**Vitis vinifera CHS3 Chalcone synthase**

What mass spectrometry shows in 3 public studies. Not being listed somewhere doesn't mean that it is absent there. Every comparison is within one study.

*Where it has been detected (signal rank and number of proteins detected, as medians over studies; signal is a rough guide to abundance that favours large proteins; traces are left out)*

berry skin (Vitis vinifera with Vitis berlandieri with Vitis riparia)	#290 of 1000 (1 study)
berry mesocarp	#480 of 1400 (1 study)
berry skin	#570 of 1000 (1 study)
young leaf (Vitis vinifera with Grapevine red blotch virus)	#1400 of 2400 (1 study)
leaf petiole (Vitis vinifera with Grapevine red blotch virus)	#1900 of 4000 (1 study)
leaf (Vitis vinifera with Grapevine red blotch virus)	#1800 of 3000 (1 study)

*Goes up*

Grapevine red blotch virus infection vs non-infected [leaf petioles of field-grown Gamay grapevines]: 7.2× (n=3)

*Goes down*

veraison vs pre-veraison [berry mesocarp of Niagara Rosada grapevine]: quantified only in Pre-veraison (n=3)
post-veraison vs pre-veraison [berry mesocarp of Niagara Rosada grapevine]: quantified only in Pre-veraison (n=3)